# At1g02475 (Polyketide cyclase/dehydrase and lipid transport superfamily protein) in Arabidopsis thaliana

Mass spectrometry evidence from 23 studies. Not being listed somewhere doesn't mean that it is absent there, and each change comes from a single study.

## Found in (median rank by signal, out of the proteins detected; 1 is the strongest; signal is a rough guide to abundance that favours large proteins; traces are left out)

- seedling — #1500 of 4700 (5 studies, 430 to 2800)
- whole plant — #1700 of 4600 (5 studies, 1100 to 2400)
- shoot — #1900 of 6000 (3 studies, 1600 to 2100)
- leaf — #1600 of 2900 (4 studies, 1100 to 2100)
- rosette — #2400 of 4600 (2 studies, 2200 to 2600)
- leaf epidermis — #2400 of 3700 (1 study)
- seed — #4300 of 7800 (1 study)

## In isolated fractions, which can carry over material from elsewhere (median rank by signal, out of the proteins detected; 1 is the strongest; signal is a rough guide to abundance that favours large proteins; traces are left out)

- shoot, thylakoids — #480 of 2600 (1 study)

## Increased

- leaves of 28-day-old Arabidopsis thaliana plants | pNHP1 line vs wild type | quantified only in pNHP1 (n=3)
- whole seedlings of Arabidopsis thaliana Col-0 grown 3 days in the dark | 24 h white light vs 0 h (etiolated) | 2.6-fold (n=3)
- whole seedlings of Arabidopsis thaliana Col-0 grown 3 days in the dark | 48 h white light vs 0 h (etiolated) | 3.4-fold (n=3)
- whole seedlings of Arabidopsis thaliana Col-0 grown 3 days in the dark | 72 h white light vs 0 h (etiolated) | 4.1-fold (n=3)
- whole seedlings of Arabidopsis thaliana Col-0 grown 3 days in the dark | 96 h white light vs 0 h (etiolated) | 5-fold (n=3)

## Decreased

- seedlings of Arabidopsis thaliana Col-0 | gun1-101 clpc1 double mutant (20 days) vs wild type (11 days) | 1.7-fold (n=3)
- shoots of 14-day-old Arabidopsis thaliana seedlings grown on MS Gelzan plates | proUBQ10::sfGFP-MfnG (OMY-producing) vs wild type | 2.2-fold (n=3)
- Arabidopsis thaliana Col-0 plants | nitrogen starvation vs control with nitrogen | 4.8-fold (n=4)
- Arabidopsis thaliana plants | nitrogen starvation vs control with nitrogen, in atg7 knockout | 1.8-fold (n=4)